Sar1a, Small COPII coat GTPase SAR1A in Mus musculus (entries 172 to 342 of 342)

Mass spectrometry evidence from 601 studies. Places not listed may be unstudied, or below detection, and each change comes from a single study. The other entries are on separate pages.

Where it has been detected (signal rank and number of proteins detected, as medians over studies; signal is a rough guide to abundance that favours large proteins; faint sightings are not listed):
submandibular gland	no. 1400 of 3900 (1 study)
small cell lung cancer cells	no. 1700 of 5700 (1 study)
lung tumor-derived cells	no. 980 of 1800 (1 study)
bone marrow monocytes	no. 1500 of 4100 (1 study)
small intestine	no. 1900 of 6900 (1 study)
kidney cortex	no. 960 of 1700 (1 study)
lymph node fibroblastic reticular cells	no. 1200 of 2800 (1 study)
glomerulus	no. 1500 of 4200 (3 studies, 1200 to 4000)
brown adipose tissue	no. 1400 of 3300 (7 studies, 710 to 2700)
spermatocytes	no. 2000 of 7000 (1 study)
astrocytes	no. 2000 of 6800 (2 studies, 320 to 3600)
CGR8 cells	no. 1800 of 6000 (1 study)
LLC cells	no. 1800 of 5500 (1 study)
brain	no. 1700 of 5100 (37 studies, middle half 1200 to 2300)
hippocampus	no. 1600 of 4500 (32 studies, middle half 1000 to 2100)
fetal liver HSPCs	no. 1500 of 3800 (1 study)
liver	no. 1700 of 4900 (65 studies, middle half 1100 to 2700)
embryo head	no. 2100 of 7400 (1 study)
preCFU-E bone marrow progenitors	no. 1600 of 4400 (1 study)
cardiac outflow tract	no. 1900 of 6200 (1 study)
cortex	no. 1600 of 4200 (3 studies, 1300 to 4100)
B cells	no. 1900 of 6000 (3 studies, 1600 to 2700)
lung tumor	no. 1800 of 5000 (2 studies, 1500 to 2100)
sperm	no. 1600 of 4200 (3 studies, 780 to 1900)
aortic arch	no. 1000 of 1700 (1 study)
circle of Willis	no. 1600 of 4000 (1 study)
muscle	no. 1500 of 3500 (2 studies, 1400 to 1600)
peritoneal exudate cells	no. 1800 of 4700 (1 study)
superior mesenteric artery	no. 1300 of 2400 (1 study)
primary myoblasts	no. 1800 of 5000 (2 studies, 1100 to 2600)
cerebral cortex	no. 1800 of 5000 (13 studies, middle half 1100 to 2300)
tibialis anterior muscle	no. 1300 of 2400 (2 studies, 1200 to 1400)
spinal cord	no. 1600 of 3500 (3 studies, 880 to 2100)
cecum	no. 1700 of 4200 (1 study)
cultured microglia	no. 2300 of 7000 (1 study)
preMegE bone marrow progenitors	no. 1800 of 4200 (1 study)
extensor digitorum longus muscle	no. 1100 of 1600 (1 study)
1-cell embryo	no. 1400 of 2500 (1 study)
heart	no. 1700 of 3700 (22 studies, middle half 1000 to 1900)
Th2 cells	no. 2300 of 7200 (2 studies, 1000 to 3700)
intestine	no. 2500 of 8000 (1 study)
spermatogonia	no. 2200 of 5900 (2 studies)
blastocyst	no. 1900 of 4400 (3 studies, 780 to 2500)
kidney medullary cells	no. 1900 of 4200 (1 study)
Pfa1 embryonic fibroblasts	no. 1300 of 1900 (1 study)
spinal cord stem cell cultures	no. 2100 of 4900 (1 study)
cardiomyocytes	no. 1900 of 3900 (2 studies, 490 to 3300)
spleen T cells	no. 1700 of 3300 (1 study)
cultured hippocampal neurons	no. 2000 of 4400 (1 study)
mammary tumor cells	no. 1600 of 2700 (1 study)
muscle stem cells	no. 2300 of 5900 (2 studies, 1500 to 3200)
round spermatids	no. 2400 of 6100 (2 studies, 2100 to 2700)
Neuro-2a cells	no. 2600 of 6900 (3 studies, 2200 to 4100)
immortalized macrophages	no. 2200 of 4900 (1 study)
AML12 cells	no. 1900 of 3900 (2 studies, 1600 to 2300)
osteoclasts	no. 1900 of 3400 (1 study)
bone marrow pro/pre-B cells	no. 2100 of 4200 (1 study)
naive CD8+ T cells	no. 2200 of 4700 (2 studies, 1900 to 2500)
neural retina	no. 2600 of 6200 (2 studies, 2200 to 2900)
cytotoxic T cells	no. 2600 of 6600 (5 studies, 950 to 3300)
diaphragm	no. 2600 of 6100 (1 study)
intestinal organoids	no. 2500 of 5300 (2 studies, 2400 to 2500)
gastric epithelial cells	no. 2200 of 4400 (1 study)
kidney	no. 2500 of 5500 (18 studies, middle half 1700 to 3000)
colon epithelial cells	no. 2300 of 4700 (5 studies, 1900 to 5100)
bone marrow neutrophils	no. 2200 of 4000 (3 studies, 1700 to 2200)
cancer-associated fibroblasts	no. 2600 of 5500 (1 study)
cortical astrocytes	no. 2800 of 6500 (1 study)
N9 microglia	no. 2800 of 6300 (1 study)
ovary	no. 2900 of 6900 (2 studies, 2200 to 3600)
KPK cells	no. 2100 of 3700 (1 study)
cerebrospinal fluid	no. 1900 of 2800 (1 study)
Y1 cells	no. 2100 of 3400 (1 study)
γδT17 cells	no. 2800 of 6100 (1 study)
alveolar type 2 cells	no. 2200 of 3700 (1 study)
RAW264.7 cells	no. 2900 of 6200 (1 study)
full-grown oocytes	no. 2100 of 3200 (2 studies, 1400 to 2700)
synovial fluid cells	no. 2100 of 3100 (1 study)
T-cell blasts	no. 2400 of 4100 (1 study)
cortical GFP-negative cells	no. 2300 of 3900 (2 studies, 2200 to 2500)
NSC-34 cells	no. 3000 of 6300 (1 study)
naive CD4+ T cells	no. 2100 of 3100 (1 study)
immortalized bone marrow-derived macrophages	no. 2800 of 5100 (3 studies, 1200 to 3000)
KP-1 cells	no. 2500 of 3600 (1 study)
BMA3.1A7 cells	no. 3100 of 5500 (1 study)
lineage-negative bone marrow cells	no. 2600 of 4000 (1 study)
forearm bone	no. 3400 of 6400 (1 study)
spleen B cells	no. 3300 of 5900 (2 studies, 2800 to 3800)
J774A.1 cells	no. 3400 of 5900 (1 study)
mini-oocytes	no. 3500 of 6000 (1 study)
MEF cells	no. 3300 of 5100 (1 study)
mast cells	no. 3700 of 6600 (1 study)
calvaria	no. 3100 of 4600 (1 study)
intestinal epithelial cells	no. 4000 of 7300 (1 study)
femur	no. 3900 of 6200 (1 study)
ML-1 cells	no. 4300 of 7000 (1 study)
MH22a cells	no. 4100 of 6300 (1 study)
pelvis	no. 4000 of 6100 (1 study)
hepatoma cells	no. 5200 of 8600 (1 study)

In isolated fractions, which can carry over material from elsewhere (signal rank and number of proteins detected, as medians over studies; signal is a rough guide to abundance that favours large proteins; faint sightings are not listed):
C2C12 cells, cytoplasm	no. 280 of 6900 (1 study)
bone marrow, membranes	no. 320 of 8500 (1 study)
embryonic fibroblasts, membranes	no. 470 of 3700 (1 study)
cortical neuron soma, soma	no. 690 of 5800 (1 study)
tail tendon, soluble fraction	no. 480 of 2600 (1 study)
bone marrow, cytoplasm	no. 900 of 7300 (1 study)
MC3T3-E1 cells, matrix vesicles	no. 440 of 1600 (1 study)
MH-S cells, extracellular vesicles	no. 760 of 4300 (1 study)
frontal cortex, synaptosomes	no. 670 of 3000 (1 study)
cortical neuron neurites, neurites	no. 840 of 4500 (1 study)
liver, nuclear extract	no. 1100 of 6500 (1 study)
striatum, synaptosomes	no. 1200 of 7800 (1 study)
kidney, nuclear extract	no. 1200 of 7200 (1 study)
lung, nuclear extract	no. 1200 of 7400 (1 study)
iKras PDAC cells, OOPS organic phase	no. 760 of 2800 (1 study)
gonadal white adipocytes, culture medium	no. 1200 of 6900 (1 study)
hippocampus, cytosol	no. 1300 of 7800 (1 study)
cerebral cortex, cytosol	no. 1500 of 8200 (1 study)
heart, membranes	no. 1200 of 4900 (1 study)
embryonic stem cells, nucleus	no. 1100 of 4200 (1 study)
C2C12 cells, nucleus	no. 1600 of 5800 (1 study)
hippocampus, synaptosomes	no. 2100 of 8100 (1 study)
cerebral cortex, synaptosomes	no. 2300 of 8100 (1 study)
brain microvessels, microvascular fragments	no. 2500 of 9100 (1 study)

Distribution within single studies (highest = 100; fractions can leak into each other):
cultured microglia 100, BV-2 cells 91, microglia 32
brain 100, liver 71, kidney 50
fractions of neural stem cells: whole 100, nucleus 34, cytosol 17
fractions of 4T1 cells: large extracellular vesicles 100, blebbisomes 90, 2800 g pellet 35, small extracellular vesicles 29, down to motile vesicles 6

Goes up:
high-fat diet vs regular chow diet, 6 months [aorta of Ldlr-deficient mice]: 3.7x (n=4)
leukemia with heterozygous mutant IL7R vs control pro/pre-B cells [sorted CD45-intermediate B220-intermediate IgM-negative pro- and pre-B cell precursors from bone marrow of mice]: 1.9x (n=3)
leukemia with homozygous mutant IL7R vs control pro/pre-B cells [sorted CD45-intermediate B220-intermediate IgM-negative pro- and pre-B cell precursors from bone marrow of mice]: 1.7x (n=3)
PD184352 (2 uM) vs no inhibitor, both GP33-stimulated for 24 h [CD8 T cells sorted from lymph nodes of P14 TCR-transgenic mice after in vitro peptide stimulation]: 1.6x (n=3)
Pam3CSK4 (100 ng/mL, 6 h) vs untreated [immortalized bone-marrow-derived macrophages from mice]: 1.9x (n=3)
extracellular Kdo2-lipid A (1 ng/mL, 24 h) vs untreated [immortalized bone-marrow-derived macrophages from mice]: 2.2x (n=3)
transfected Kdo2-lipid A (1 ng/mL, 24 h) vs untreated [immortalized bone-marrow-derived macrophages from mice]: 2.1x (n=3)
Pam3CSK4 priming then transfected Kdo2-lipid A vs untreated [immortalized bone-marrow-derived macrophages from mice]: 2.3x (n=3)
Pam3CSK4 priming then transfected lipid IVa vs untreated [immortalized bone-marrow-derived macrophages from mice]: 2.2x (n=3)
AML1-ETO-driven vs MLL-AF9-driven leukemia [leukemia stem cell-enriched GFP+Kit+ bone marrow cells from mice transplanted with LSK cells transduced with an oncogene]: 1.8x (n=4)
high-fat diet with ethanol in drinking water vs untreated [peptidisc membrane protein library from liver of mice]: 4.9x (n=3)
hepatocyte-specific Atg7 knockout vs control [cytoplasmic fraction of livers from 3-month-old C57BL/6 mice]: 2.3x
Nedd4-2 conditional knockout vs control, both on vehicle food [lungs of adult mice with doxycycline-inducible Nedd4-2 deletion in lung epithelial cells and littermate controls]: 1.9x (n=8)
24 h activation with anti-CD3/CD28 vs resting, young mice [naive CD4+ T cells purified from spleens of mice]: 2.5x (n=3)
beta-cell Atg7 knockout vs littermate control [islets of Langerhans from young adult mice]: 2x (n=3)
smooth muscle-specific LRP1 knockout vs wild type [superior mesenteric artery of 14-week-old mice]: 1.7x (n=4)

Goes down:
rapamycin vs no rapamycin, both with anti-IgM + anti-CD40 + IL-4 [primary B cells from mouse lymph nodes, activated in culture]: 2x (n=3)
activated vs naive [primary B cells from mouse lymph nodes]: 1.8x (n=3)
anti-IgM (40 h) vs naive [B cells purified from lymph nodes of adult C57BL/6 mice]: 1.6x (n=3)
anti-IgM + anti-CD40 (40 h) vs naive [B cells purified from lymph nodes of adult C57BL/6 mice]: 1.5x (n=3)
blastocyst vs full-grown oocyte [blastocysts from C57BL/6J female x PWK/PhJ male mice, cultured in vitro from 8-cell embryos vs full-grown oocytes of C57BL/6J female mice]: 3.5x (n=2)
ZNG1 mutant vs wild type, both with Beng50 [cultured mouse cells with mutant ZNG1 vs cultured mouse cells with wild-type ZNG1]: 2.4x (n=4)
8 weeks high-fat diet vs 8 weeks regular chow [epididymal visceral white adipose tissue of mice]: 1.6x (n=5)
4 weeks high-fat diet then 4 weeks chow vs 8 weeks regular chow [epididymal visceral white adipose tissue of mice]: 2.6x (n=5)
LPS (6 h) vs untreated [immortalized mouse macrophages (wild type)]: 1.7x (n=3)
liver-specific Lonp1 knockout vs wild type [liver of mice]: 1.5x (n=3)
valinomycin vs vehicle [mouse NIH-3T3 fibroblasts]: quantified only in DMSO control (n=3)
old vs young [back skin of mice]: 1.6x (n=4)
zygotene vs leptotene spermatocytes [sorted male germ cells from mouse testis]: 1.6x (n=3)
early pachytene vs zygotene spermatocytes [sorted male germ cells from mouse testis]: 1.8x (n=3)
early diplotene vs late pachytene spermatocytes [sorted male germ cells from mouse testis]: 5.5x (n=3)

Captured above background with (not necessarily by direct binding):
FZD4-BioID pull-down vs GFP-BioID pull-down [streptavidin pull-downs of V5-FZD4-BioID from mouse bEnd.3 brain endothelial cells vs streptavidin pull-downs of GFP-BioID from mouse bEnd.3 brain endothelial cells]: 3.2x (n=2)

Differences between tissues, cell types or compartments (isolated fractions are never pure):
MoVes vs large EVs [extracellular vesicles from mouse 4T1 breast cancer cells]: 20x lower (n=3)
GFP-positive interneurons vs GFP-negative cells, both from sham mice [Mus musculus]: 1.9x higher (n=6)
cTECs vs mTECs [Mus musculus]: 1.4x higher (n=3)
kidney vs brain [Mus musculus]: 2x lower (n=2)
kidney vs liver, ZT10 [Mus musculus nuclear extract]: 1.6x lower (n=3)
liver vs brain [Mus musculus]: 5.5x higher (n=2)
liver vs brain [Mus musculus]: 1.4x lower (n=2)
lung vs liver, ZT10 [Mus musculus nuclear extract]: 2x lower (n=3)
nucleus vs whole cell input [mouse neural stem cells]: 2.5x lower (n=4)
nucleus vs cytosol [mouse neural stem cells]: 1.9x higher (n=4)
TIS vs parental cell lysate [Mus musculus T-cell blasts]: 2.4x higher (n=3)
exosomes vs parental cell lysate [Mus musculus T-cell blasts]: 1.8x higher (n=3)